# Proteins co-purifying with C-terminally tagged ULK1 from human cells (anti-HA pull-down)

ULK1 is the kinase at the head of the autophagy-initiating complex that also contains ATG13, ATG101 and FIP200 (RB1CC1). ULK1 carrying a C-terminal HA-miniTurbo tag was pulled down with anti-HA antibodies from SILAC-labelled human cells. The comparison is an HA-miniTurbo-GFP control pull-down.

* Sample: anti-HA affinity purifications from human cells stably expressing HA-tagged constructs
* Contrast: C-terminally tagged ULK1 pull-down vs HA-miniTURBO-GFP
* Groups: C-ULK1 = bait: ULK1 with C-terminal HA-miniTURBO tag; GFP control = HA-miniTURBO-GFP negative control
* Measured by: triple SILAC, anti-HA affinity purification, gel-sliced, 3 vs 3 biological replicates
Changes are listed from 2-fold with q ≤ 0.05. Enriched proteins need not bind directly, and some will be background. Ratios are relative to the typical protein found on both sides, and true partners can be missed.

Of 982 proteins tested, 20 were enriched.

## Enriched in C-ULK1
ULK1 (Serine/threonine-protein kinase ULK1): 42x, 3/3 agree; RB1CC1 (RB1-inducible coiled-coil protein 1): 29x, 3/3 agree; CCPG1 (Cell cycle progression protein 1): 26x, 3/3 agree; ATG13 (Autophagy-related protein 13): 22x, 3/3 agree; BAG5 (BAG family molecular chaperone regulator 5): 21x, 3/3 agree; ATG101 (Autophagy-related protein 101): 20x, 3/3 agree; WDR6 (tRNA (34-2'-O)-methyltransferase regulator WDR6): 15x, 3/3 agree; FBXO11 (F-box only protein 11): 14x, 3/3 agree; BAG2 (BAG family molecular chaperone regulator 2): 13x, 3/3 agree; RPA1 (Replication protein A 70 kDa DNA-binding subunit): 10x, 3/3 agree; PFKM (ATP-dependent 6-phosphofructokinase, muscle type): 7.9x, 3/3 agree; PLOD1 (Procollagen-lysine,2-oxoglutarate 5-dioxygenase 1): 7.2x, 3/3 agree; HSPA8 (Heat shock cognate 71 kDa protein): 7.2x, 3/3 agree; HSPA6/HSPA7 (Heat shock 70 kDa protein 6): 6.4x, 3/3 agree; HERC2 (E3 ubiquitin-protein ligase HERC2): 6.2x, 3/3 agree; HSPA1B/HSPA1A (Heat shock 70 kDa protein 1B): 5.8x, 3/3 agree; SQSTM1 (Sequestosome-1): 4.4x, 3/3 agree.
MVP (Major vault protein): 4.1x, 3/3 agree; HSPA9 (Stress-70 protein, mitochondrial): 3x, 3/3 agree; ATP2A2 (Sarcoplasmic/endoplasmic reticulum calcium ATPase 2): 2.8x, 3/3 agree.

All three partner subunits, FIP200, ATG13 and ATG101, are enriched along with the FIP200-binding receptor CCPG1 and the autophagy adaptor SQSTM1. Hsp70 chaperones (HSPA8, HSPA1A/B) and the BAG co-chaperones BAG2 and BAG5 are also prominent. Some chaperone binding may reflect folding of the overexpressed bait.